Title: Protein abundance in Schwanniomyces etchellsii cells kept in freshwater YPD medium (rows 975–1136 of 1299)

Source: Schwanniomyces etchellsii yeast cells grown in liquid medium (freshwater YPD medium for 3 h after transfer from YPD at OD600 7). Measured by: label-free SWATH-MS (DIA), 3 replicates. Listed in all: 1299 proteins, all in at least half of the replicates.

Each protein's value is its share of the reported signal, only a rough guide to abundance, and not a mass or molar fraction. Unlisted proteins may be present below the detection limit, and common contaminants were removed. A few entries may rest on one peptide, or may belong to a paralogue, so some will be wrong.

• RNR2 (Small subunit of ribonucleotide reductase) [A3LNC1] from Scheffersomyces stipitis	62 ppm
• KLTH0E12672g (Glucose-6-phosphate isomerase) [C5DII0] from Lachancea thermotolerans	62 ppm
• DEHA2E23760g (DEHA2E23760p) [Q6BN87] from Debaryomyces hansenii	62 ppm
• PSE1 (Karyopherin Functions in nuclear transport of proteins) [A3LPM2] from Scheffersomyces stipitis	62 ppm
• CPAR2_401230 (Fructose-bisphosphate aldolase) [G8BI56] from Candida parapsilosis	62 ppm
• A0A512UAV2	61 ppm
• CTRG_04592 (Transcription elongation factor) [C5MEU9] from Candida tropicalis	61 ppm
• YALI0_C11407g (YALI0C11407p) [Q6CC91] from Yarrowia lipolytica	61 ppm
• Piso0_004170 (DNA-directed RNA polymerase II subunit RPB3) [G8YAK6] from Pichia sorbitophila	61 ppm
• CCT8 (CCT-theta) [A3GFA7] from Scheffersomyces stipitis	61 ppm
• DEHA2C14586g (Cystathionine beta-synthase) [Q6BU02] from Debaryomyces hansenii	61 ppm
• COQ7 (5-demethoxyubiquinone hydroxylase, mitochondrial) [C4Y9B6] from Clavispora lusitaniae	61 ppm
• DEHA2C13706g (proline--tRNA ligase) [Q6BU45] from Debaryomyces hansenii	61 ppm
• CORT_0E05450 (Carbon catabolite-derepressing protein kinase) [H8X831] from Candida orthopsilosis	61 ppm
• CORT_0E05680 (Sti1 protein) [H8X853] from Candida orthopsilosis	60 ppm
• RPL40A (Ubiquitin-60S ribosomal protein L40) [F2QSW4] from Komagataella phaffii	60 ppm
• CAALFM_C500260WA (Ribose-phosphate pyrophosphokinase 1) [Q5A4X7] from Candida albicans	60 ppm
• A0A512U5W3	60 ppm
• CYBJADRAFT_182390 (E3 ubiquitin-protein ligase) [A0A1E4S9Z3] from Cyberlindnera jadinii	60 ppm
• G210_4831 (General negative regulator of transcription subunit 1) [M3HRK1] from Candida maltosa	59 ppm
• LSM3 (LSM complex subunit LSM3) [A3LYZ0] from Scheffersomyces stipitis	59 ppm
• DEHA2G23914g (DEHA2G23914p) [Q6BGU2] from Debaryomyces hansenii	59 ppm
• CPAR2_802940 (homoisocitrate dehydrogenase) [G8BC79] from Candida parapsilosis	59 ppm
• CTRG_05589 (fumarate hydratase) [C5MHP6] from Candida tropicalis	59 ppm
• CANTEDRAFT_105087 (Tryptophan synthase) [G3B4L0] from Candida tenuis	59 ppm
• G210_4177 (Adenosine 5'-monophosphoramidase HNT1) [M3J1B7] from Candida maltosa	58 ppm
• G210_3584 (Vesicle transport V-snare protein, putative) [M3JTK7] from Candida maltosa	58 ppm
• NDAI0A01210 (Eukaryotic peptide chain release factor GTP-binding subunit) [G0W391] from Naumovozyma dairenensis	58 ppm
• FAS1 (Fatty acid synthase subunit beta) [A3LZH0] from Scheffersomyces stipitis	58 ppm
• NDAI0E03940 (Pyruvate kinase) [G0WBU1] from Naumovozyma dairenensis	58 ppm
• PGUG_05634 (Mitochondrial import inner membrane translocase subunit) [A5DQT3] from Meyerozyma guilliermondii	57 ppm
• PICST_65460 (S-formylglutathione hydrolase) [A3LS15] from Scheffersomyces stipitis	57 ppm
• BOH78_1614 (Cytochrome c oxidase subunit 6, mitochondrial) [A0A099P633] from Pichia kudriavzevii	57 ppm
• MPUL0A12720 (Exportin-5) [A0A4P6XH78] from Metschnikowia aff.	57 ppm
• G210_4497 (ATP-dependent RNA helicase DBP5) [M3JE01] from Candida maltosa	56 ppm
• AGOS_ADR165C (Acetyl-CoA acetyltransferase) [Q759V7] from Eremothecium gossypii	56 ppm
• PICST_82202 (Eukaryotic translation initiation factor 5B) [A3LPM4] from Scheffersomyces stipitis	56 ppm
• PGUG_01151 (Septin-type G domain-containing protein) [A5DCZ6] from Meyerozyma guilliermondii	56 ppm
• CTRG_04793 (Translation initiation factor RLI1) [C5MFF0] from Candida tropicalis	55 ppm
• Piso0_001851 (Isocitrate dehydrogenase [NADP]) [G8YP95] from Pichia sorbitophila	55 ppm
• PSEUBRA_SCAF16g05287 (DNA-directed RNA polymerases I, II, and III subunit RPABC5) [V5ET89] from Kalmanozyma brasiliensis	55 ppm
• BOH78_1411 (3,4-dihydroxy-2-butanone 4-phosphate synthase) [A0A1V2LQW4] from Pichia kudriavzevii	55 ppm
• Piso0_002113 (Piso0_002113 protein) [G8YE57] from Pichia sorbitophila	55 ppm
• G7K_2351-t1 (PCI domain-containing protein) [A0A0E9NEP1] from Saitoella complicata	55 ppm
• Piso0_002431 (Adenylosuccinate lyase) [G8YF13] from Pichia sorbitophila	54 ppm
• CANINC_003945 (DNA topoisomerase 2) [A0A4V4NFC3] from Pichia inconspicua	54 ppm
• DEHA2F02552g (DEHA2F02552p) [Q6BMU5] from Debaryomyces hansenii	54 ppm
• DEHA2F20680g (DEHA2F20680p) [Q6BKM4] from Debaryomyces hansenii	54 ppm
• PGUG_01325 (Sulfite reductase [NADPH] subunit beta) [A5DDH4] from Meyerozyma guilliermondii	54 ppm
• Piso0_005517 (Electron transfer flavoprotein-ubiquinone oxidoreductase) [G8Y270] from Pichia sorbitophila	54 ppm
• BRENAR_LOCUS3244 (HECT-type E3 ubiquitin transferase) [A0A448YNR4] from Brettanomyces naardenensis	54 ppm
• VMA11 (V-type proton ATPase proteolipid subunit) [Q5AH00] from Candida albicans	54 ppm
• CYBJADRAFT_124725 (Pyruvate decarboxylase) [A0A1E4S5X3] from Cyberlindnera jadinii	53 ppm
• B0A52_02640 (Phosphoglucomutase) [A0A0D1Y2L9] from Exophiala mesophila	53 ppm
• CLUG_01965 (Band 7 domain-containing protein) [C4Y183] from Clavispora lusitaniae	53 ppm
• DEHA2D17908g (ribose-phosphate diphosphokinase) [Q6BRA5] from Debaryomyces hansenii	53 ppm
• DEHA2A04818g (DEHA2A04818p) [Q6BZ38] from Debaryomyces hansenii	53 ppm
• CANINC_003475 (Eukaryotic translation initiation factor 5B) [A0A4T0WZS9] from Pichia inconspicua	52 ppm
• B9J08_003771 (T-complex protein 1 subunit zeta) [A0A2H0ZNJ2] from Candidozyma auris	52 ppm
• LELG_04984 (Dipeptidyl peptidase 3) [A5E5U5] from Lodderomyces elongisporus	52 ppm
• BON22_5359 (Malate synthase) [A0A061B182] from Cyberlindnera fabianii	52 ppm
• PGUG_01341 (fumarate hydratase) [A5DDJ0] from Meyerozyma guilliermondii	52 ppm
• DEHA2E07876g (MICOS complex subunit) [Q6BQ68] from Debaryomyces hansenii	52 ppm
• KAFR0E02630 (Adenylate kinase) [H2AVL6] from Kazachstania africana	51 ppm
• Piso0_000177 (Small ribosomal subunit protein uS9) [G8YTA4] from Pichia sorbitophila	51 ppm
• OCT1 (Mitochondrial intermediate peptidase) [F2QT14] from Komagataella phaffii	51 ppm
• TPHA0J00660 (Transaldolase) [G8BYE7] from Tetrapisispora phaffii	51 ppm
• DEHA2A09768g (DEHA2A09768p) [Q6BYG3] from Debaryomyces hansenii	51 ppm
• DEHA2D09218g (alpha-1,2-Mannosidase) [Q6BSF5] from Debaryomyces hansenii	51 ppm
• Piso0_004148 (13 kDa ribonucleoprotein-associated protein) [G8Y7L9] from Pichia sorbitophila	51 ppm
• SPOG_01298 (Glyceraldehyde-3-phosphate dehydrogenase) [S9X0P5] from Schizosaccharomyces cryophilus	50 ppm
• ILV6 (Acetolactate synthase regulatory subunit) [A3GGC4] from Scheffersomyces stipitis	50 ppm
• A0A512UN48	50 ppm
• MPUL0F05180 (allantoicase) [A0A4P6XTP7] from Metschnikowia aff.	50 ppm
• Piso0_001545 (Vesicular-fusion protein SEC18) [G8YNG2] from Pichia sorbitophila	50 ppm
• A0A1S7HL81	50 ppm
• GLT1 (glutamate synthase (NADH)) [Q5EN26] from Debaryomyces hansenii	50 ppm
• PGUG_03301 (S-adenosylmethionine synthase) [A5DJ50] from Meyerozyma guilliermondii	49 ppm
• KAFR0D04680 (PH domain-containing protein) [H2AUR6] from Kazachstania africana	49 ppm
• PGUG_00098 (serine C-palmitoyltransferase) [A5D9Z3] from Meyerozyma guilliermondii	48 ppm
• NDAI0F00200 (ubiquitinyl hydrolase 1) [G0WC28] from Naumovozyma dairenensis	48 ppm
• CANINC_001038 (Transcription factor CBF/NF-Y/archaeal histone domain-containing protein) [A0A4T0X4G9] from Pichia inconspicua	48 ppm
• Piso0_004520 (Piso0_004520 protein) [G8Y909] from Pichia sorbitophila	48 ppm
• CLUG_02990 (Anthranilate phosphoribosyltransferase) [C4Y377] from Clavispora lusitaniae	47 ppm
• DEHA2C02288g (NAD(P)H-hydrate epimerase) [Q6BVI9] from Debaryomyces hansenii	47 ppm
• LELG_01486 (Tubulin beta chain) [A5DVV0] from Lodderomyces elongisporus	47 ppm
• CAWG_04652 (Enoyl reductase (ER) domain-containing protein) [C4YRF3] from Candida albicans	47 ppm
• G210_0427 (Hexaprenyl pyrophosphate synthetase, mitochondrial) [M3K2G0] from Candida maltosa	47 ppm
• FUM2 (fumarate hydratase) [A3GEV9] from Scheffersomyces stipitis	46 ppm
• KAFR0F01160 (RuvB-like helicase) [H2AWG2] from Kazachstania africana	46 ppm
• CORT_0C05170 (Amino acid transporter transmembrane domain-containing protein) [H8X331] from Candida orthopsilosis	46 ppm
• W97_00835 (ATP synthase subunit beta) [R7YIA0] from Coniosporium apollinis	46 ppm
• CANTEDRAFT_115429 (Small ribosomal subunit protein bS18m) [G3B9U8] from Candida tenuis	46 ppm
• DEHA2G24574g (CTP synthase) [Q6BGR1] from Debaryomyces hansenii	46 ppm
• Piso0_000814 (Piso0_000814 protein) [G8YRL0] from Pichia sorbitophila	46 ppm
• B9J08_004659 (Succinate-semialdehyde dehydrogenase) [A0A2H0ZG62] from Candidozyma auris	46 ppm
• DEHA2C10934g (NADH dehydrogenase [ubiquinone] 1 alpha subcomplex subunit 13) [Q6BUG1] from Debaryomyces hansenii	45 ppm
• DEHA2C07722g (valine--tRNA ligase) [Q6BUV3] from Debaryomyces hansenii	45 ppm
• A0A512UM83	45 ppm
• PIM1 (Lon protease homolog, mitochondrial) [A5DAP1] from Meyerozyma guilliermondii	45 ppm
• G210_1059 (Mitochondrial import inner membrane translocase subunit) [M3J8E6] from Candida maltosa	45 ppm
• PGUG_01096 (Transcriptional repressor Tup1 N-terminal domain-containing protein) [A5DCU1] from Meyerozyma guilliermondii	45 ppm
• GCN1 (eIF-2-alpha kinase activator GCN1) [A0A1B2JAY4] from Komagataella pastoris	44 ppm
• Piso0_002181 (Piso0_002181 protein) [G8YBX3] from Pichia sorbitophila	44 ppm
• DEHA2F03608g (DEHA2F03608p) [Q6BMP8] from Debaryomyces hansenii	44 ppm
• A0A510P5E3	43 ppm
• A0A512UAK3	43 ppm
• Piso0_001133 (Phosphoserine aminotransferase) [G8YR09] from Pichia sorbitophila	43 ppm
• PGUG_03480 (Chorismate synthase) [A5DJM9] from Meyerozyma guilliermondii	43 ppm
• HPODL_01422 (Pyruvate dehydrogenase E1 component subunit beta) [W1QC88] from Ogataea parapolymorpha	43 ppm
• Piso0_004675 (DNA repair protein RAD51 homolog) [G8Y9F8] from Pichia sorbitophila	43 ppm
• PGUG_00061 (GPI transamidase component GPI16) [A5D9V6] from Meyerozyma guilliermondii	43 ppm
• BN1211_4818 (Eukaryotic translation initiation factor 2 subunit gamma) [A0A0H5C7G7] from Cyberlindnera jadinii	43 ppm
• CLUG_02668 (Deoxyhypusine synthase) [C4Y2A5] from Clavispora lusitaniae	42 ppm
• SPOG_00814 (Vacuolar transporter chaperone complex subunit 4) [S9VWL0] from Schizosaccharomyces cryophilus	42 ppm
• LSM3 (LSM complex subunit LSM3) [Q6BQK4] from Debaryomyces hansenii	42 ppm
• ERG7 (Terpene cyclase/mutase family member) [W0T9Z7] from Kluyveromyces marxianus	41 ppm
• KLTH0D17512g (Sulfite reductase [NADPH] subunit beta) [C5DFS4] from Lachancea thermotolerans	41 ppm
• MPUL0C01340 (Malate synthase) [A0A4P6XLN6] from Metschnikowia aff.	41 ppm
• A0A510P4H7	41 ppm
• PGUG_03461 (Aminotransferase class I/classII large domain-containing protein) [A5DJL0] from Meyerozyma guilliermondii	41 ppm
• DEHA2F26378g (Nicotinate-nucleotide pyrophosphorylase [carboxylating]) [B5RUP2] from Debaryomyces hansenii	41 ppm
• DEHA2G14894g (DEHA2G14894p) [Q6BHY4] from Debaryomyces hansenii	41 ppm
• ECM17 (Sulphite reductase) [S4W529] from Peterozyma xylosa	41 ppm
• CANTEDRAFT_114184 (Isocitrate dehydrogenase [NADP]) [G3B3F4] from Candida tenuis	40 ppm
• HPODL_00420 (Dolichol-phosphate mannosyltransferase subunit 1) [W1QJ61] from Ogataea parapolymorpha	40 ppm
• AW171_hschr84886 (non-chaperonin molecular chaperone ATPase) [A0A0X8HWM2] from Eremothecium sinecaudum	40 ppm
• Piso0_002267 (Cell division control protein 10) [G8YEK6] from Pichia sorbitophila	40 ppm
• OLA1 (Obg-like ATPase 1) [C4Y2J1] from Clavispora lusitaniae	40 ppm
• GLK1 (Phosphotransferase) [A3LYV2] from Scheffersomyces stipitis	39 ppm
• A0A512UNK9	39 ppm
• PGUG_03214 (26S proteasome regulatory subunit RPN1) [A5DIW3] from Meyerozyma guilliermondii	39 ppm
• BN1211_2323 (Eukaryotic translation initiation factor 4C) [A0A0H5CBV0] from Cyberlindnera jadinii	39 ppm
• B0A52_03503 (glycine--tRNA ligase) [A0A438N5V7] from Exophiala mesophila	39 ppm
• DEHA2G12342g (3-hydroxyisobutyryl-CoA hydrolase) [Q6BIA2] from Debaryomyces hansenii	39 ppm
• CLUG_04350 (Hexaprenyl pyrophosphate synthase) [C4Y822] from Clavispora lusitaniae	39 ppm
• Piso0_003467 (Piso0_003467 protein) [G8YJ56] from Pichia sorbitophila	39 ppm
• S6ECF7	38 ppm
• CORT_0A06160 (Glutamate synthase [NADH]) [H8WY56] from Candida orthopsilosis	38 ppm
• CORT_0D07070 (V-type proton ATPase catalytic subunit A) [H8X5T2] from Candida orthopsilosis	38 ppm
• Piso0_003112 (Superoxide dismutase [Cu-Zn]) [G8YH79] from Pichia sorbitophila	38 ppm
• LELG_04083 (AP-1 complex subunit mu-1) [A5E396] from Lodderomyces elongisporus	38 ppm
• CORT_0B01980 (Uncharacterized protein) [H8X0M7] from Candida orthopsilosis	38 ppm
• ATY40_BA7500236 (BA75_00236T0) [A0A1B2J5W9] from Komagataella pastoris	38 ppm
• CORT_0G00820 (Rpl4b ribosomal protein 4B) [H8X9V3] from Candida orthopsilosis	38 ppm
• AMO2 (Amine oxidase) [A3LVY5] from Scheffersomyces stipitis	38 ppm
• DEHA2D02574g (GTP-binding protein) [Q6BT90] from Debaryomyces hansenii	37 ppm
• ADE12 (Adenylosuccinate synthetase) [A0A1B2JI78] from Komagataella pastoris	37 ppm
• TPHA0A04890 (3-hydroxyanthranilate 3,4-dioxygenase) [G8BNT6] from Tetrapisispora phaffii	37 ppm
• S6E154	37 ppm
• C5L36_0A12540 (Importin-95) [A0A2U9R0M9] from Pichia kudriavzevii	37 ppm
• WICANDRAFT_81489 (Tyrosine--tRNA ligase) [A0A1E3NVY1] from Wickerhamomyces anomalus	37 ppm
• DEHA2C16544g (Ras-related protein RSR1) [Q6BTR3] from Debaryomyces hansenii	37 ppm
• DEHA2B05280g (DEHA2B05280p) [Q6BX77] from Debaryomyces hansenii	37 ppm
• G210_4853 (Nucleoporin GLE2) [M3K4F3] from Candida maltosa	36 ppm
• C5L36_0E05380 (Uncharacterized protein) [A0A1Z8JMA8] from Pichia kudriavzevii	36 ppm
• FKS1 (1,3-beta-glucan synthase) [A0A161HFN5] from Sugiyamaella lignohabitans	36 ppm
• CPAR2_804900 (Dihydroorotate dehydrogenase (quinone), mitochondrial) [G8BA68] from Candida parapsilosis	36 ppm
• PGUG_01792 (Inorganic pyrophosphatase) [A5DEU1] from Meyerozyma guilliermondii	36 ppm
• CNA02270 (3-isopropylmalate dehydratase) [Q5KPM3] from Cryptococcus deneoformans	36 ppm
• CANTEDRAFT_115317 (Methionine aminopeptidase) [G3B9E8] from Candida tenuis	36 ppm
• RPS18B (Protein component of the small (40S) ribosomal subunit) [M5E4D0] from Malassezia sympodialis	35 ppm